Probable transcriptional regulator (PA0906), Pseudomonas aeruginosa

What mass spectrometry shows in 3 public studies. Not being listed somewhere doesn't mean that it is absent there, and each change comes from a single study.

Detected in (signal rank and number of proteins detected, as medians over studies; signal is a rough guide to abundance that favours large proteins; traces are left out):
- cultured cells (Pseudomonas aeruginosa with Pseudomonas phage WCHPA-P1)  no. 1500 of 3400 (1 study)
- cultured cells  no. 2200 of 3500 (2 studies, 1600 to 2700)

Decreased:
- oxaborole-resistant mutant 5 vs wild type, in Pseudomonas aeruginosa cultured in LB medium to early stationary phase: 1.7x (n=4)
- oxaborole-resistant mutant 7 vs wild type, in Pseudomonas aeruginosa cultured in LB medium to early stationary phase: 1.8x (n=4)
- oxaborole-resistant mutant 11 vs wild type, in Pseudomonas aeruginosa cultured in LB medium to early stationary phase: 1.5x (n=4)